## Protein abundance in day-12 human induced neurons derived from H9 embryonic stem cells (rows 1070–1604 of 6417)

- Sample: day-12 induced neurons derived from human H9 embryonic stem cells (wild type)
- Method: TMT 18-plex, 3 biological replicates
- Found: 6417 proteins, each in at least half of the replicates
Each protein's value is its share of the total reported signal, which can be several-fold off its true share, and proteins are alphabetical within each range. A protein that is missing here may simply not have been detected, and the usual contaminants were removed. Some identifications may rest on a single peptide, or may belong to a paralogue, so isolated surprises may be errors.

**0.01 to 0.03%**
ABI2; ACAA1; ACAA2; ACAP3; ACAT2; ACIN1; ACOT7; ACOX1; ACP2; ACSL3; ADD2; ADSL; AFAP1; AGK; AGPS; AHCTF1; AHNAK2.
AIFM1; AKAP9; ALDOC; ALG2; ANAPC1; ANKFY1; ANTXR2; AP1M1; AP2A2; AP3B2; AP3D1; APBA2; APEH; APEX1; APMAP; APPL2; ARFIP1.
ARHGAP32; ARHGEF11; ARL3; ARMC10; ARPC5; ASL; ASNS; ATP13A1; ATP1B1; ATP2B1; ATP5F1D; ATP5PD; ATP6V1D; ATP8A1; BAZ2A; BAZ2B; BCAS2.
BCAT1; BCR; BMS1; BPNT1; BRD1; BRD3; BRD7; BROX; BSG; BTBD17; BTF3L4; C1QBP; CALB2; CAPN7; CAPZB; CAST; CCDC50.
CCDC86; CCDC90B; CCDC93; CDK11B; CDK5RAP3; CEP295; CHD2; CHD8; CHID1; CHORDC1; CLASP2; CLIC4; CLIP1; CLIP2; CLPX; CMTR1; CNOT10.
CNOT7; COPB1; COPS3; COX6B1; CPD; CPSF1; CPSF2; CPT2; CRACD; CROCC; CSNK1E; CSTF1; CSTF3; CTBP2; CTCF; CTIF; CTSB.
CUL5; CXADR; CYB5A; CYB5R3; CYP51A1; DAG1; DBN1; DCP1A; DCUN1D5; DDHD2; DDOST; DDRGK1; DDX18; DDX23; DDX3X; DDX42; DDX6.
DHCR7; DHFR; DHPS; DHRS7; DHX15; DHX57; DIAPH1; DKC1; DLG3; DLST; DMXL2; DNAJB1; DNAJC9; DNM1; DNM3; DNMT1; DOCK11.
DOCK6; DOCK7; DR1; DST; DYRK1A; EBF3; ECPAS; EEF1B2; EHD1; EHD3; EHMT1; EIF1AX; EIF2A; EIF2B1; EIF3CL; EIF3J; EIF4A1.
EIF5B; ELP1; EMD; EML4; ENAH; ENO2; ENOPH1; EPB41L2; EPHB2; ERLIN2; ESYT1; ETF1; EXOC1; EXOC3; EXOC4; EZR; FAM114A2.
FAM177A1; FAM50A; FARSA; FGD4; FKBP10; FKBP3; FKBP8; FKBP9; FMN2; FMR1; FNBP1L; FOXRED1; FUCA2; FUT11; FXR2; FYN; G3BP1.
GABPA; GCDH; GDPD1; GFM1; GFRA1; GLO1; GLYR1; GMPS; GNAI2; GNB2; GNS; GOLGA3; GOLPH3; GOT1; GPC4; GPRIN3; GREB1L.
GRHPR; GSK3B; GSTK1; GSTM3; GTPBP4; GUK1; HADHB; HDGFL2; HDGFL3; HECW2; HERC1; HIBADH; HMGB3; HMGCS1; HNRNPA1; HNRNPAB; HNRNPD.
HNRNPUL1; HSPG2; HUWE1; IK; IKBIP; IMPA1; IMPDH2; INPP5A; INPP5F; IPO9; IRGQ; IST1; ITSN1; IWS1; KARS1; KATNB1; KDM3B.
KDM5C; KIF5C; KIN; KPNA6; KYAT3; LAMTOR3; LBR; LIG3; LMAN2; LMNA; LRCH2; LRP1; LRRC40; LRRC47; LRRC57; LSM14A; LUC7L3.
LYPLA2; MAD1L1; MANF; MAP1A; MAP4K4; MAP6; MAPK8IP1; MAPK9; MARK2; MBD2; MBD3; MCAM; MCM3; MDH2; MDN1; MEAK7; MIA2.
MIA3; MICAL3; MICU1; MMS19; MOB1B; MPDZ; MPHOSPH10; MPP2; MRE11; MRPL19; MRPL4; MTA2; MTPN; MVK; NAA10; NAGK; NAP1L4.
NAPA; NBAS; NBEA; NCALD; NCAPD2; NCAPG2; NCDN; NDUFA8; NDUFAF4; NDUFB3; NDUFS7; NEFH; NELFE; NFASC; NID2; NME2; NMT2.
NPLOC4; NRDC; NSD2; NSDHL; NUDT21; NUMBL; NUP153; NUP210; OAT; OGT; OPTN; OSBPL3; P2RX3; PA2G4; PALM; PARN; PCDHGC4.
PCF11; PCK2; PDLIM3; PDLIM5; PFDN2; PGLS; PGM2L1; PIGS; PIN4; PLAA; PLCL1; PLEKHA6; PLEKHG2; PMM2; POLA1; POLDIP3; POLR1C.
PPP1R21; PPP1R7; PPP2R5D; PPP4R3B; PPP6R3; PPT1; PPWD1; PRDM2; PRDX2; PRDX3; PRDX4; PREX1; PRKAA1; PRMT1; PRMT8; PRPF40A; PRPF6.
PRRC1; PRRC2A; PRRC2B; PSAP; PSMA6; PSMA7; PSMB1; PSMB4; PSMC6; PSMD14; PSMD4; PSMD6; PSME4; PSPC1; PTBP2; PTGES2; PTK2.
PTPA; PTPN11; PTPN12; PTPN13; PTPN23; PTPRF; PUM1; PUS7; PYCR2; RAB18; RAB1B; RAB2A; RABL6; RALA; RANBP3; RANBP6; RASA1.
RBM10; RBM12; RBM14; RBM15; RBM26; RBM3; RBM33; RBM39; RBM6; REEP6; RGS10; RHOB; RIF1; RNASEH2A; ROCK1; RPL11; RPL24.
RPL26; RPL3; RPL32; RPLP2; RPS4X; RRM1; RTF1; RTN3; RUFY1; S100A13; SACM1L; SACS; SAFB2; SAR1B; SBDS; SCAF4; SCAMP3.
SCAPER; SCCPDH; SCG2; SDF4; SEC13; SEC16A; SEC24C; SEH1L; SEPHS1; SEPTIN8; SETD3; SGTA; SH3GL1; SH3GLB2; SH3PXD2A; SKIC2; SKIC3.
SKP1; SLAIN2; SLC2A3; SMARCD2; SMC2; SNRPB; SNX1; SORCS2; SPAST; SPCS3; SRM; SRPK1; SRRM1; SRSF5; SRSF9; STAT1; STMN2.
STRBP; STX1A; SUCLA2; SUCLG2; SUMO2; SUPT5H; SUPV3L1; SWAP70; SYNE1; SYNRG; SYT1; TACC2; TAF15; TAF5; TAOK1; TASOR; TBC1D23.
TBC1D5; TCEA1; TECPR1; TFRC; THOC1; THOC2; THOP1; THUMPD1; TIGAR; TKFC; TMOD2; TMPO; TMX1; TNC; TOMM40; TOMM70; TP53BP1.
TPD52L2; TPI1; TRIP11; TRIP4; TRIR; TRMT1L; TRMT5; TRRAP; TSN; TUBG1; TWF2; TXLNA; TXLNG; TXNDC5; UAP1; UBA3; UBE2O.
UBQLN1; UGDH; UPF2; UQCRFS1; UQCRQ; USP15; USP22; USP39; USP8; VAPB; VASP; VAT1L; VDAC3; VPS16; VRK1; WASHC5; WDR33.
WDR43; WFS1; YME1L1; YWHAQ; ZC3H4; ZNF532; ZNF706; ZPR1.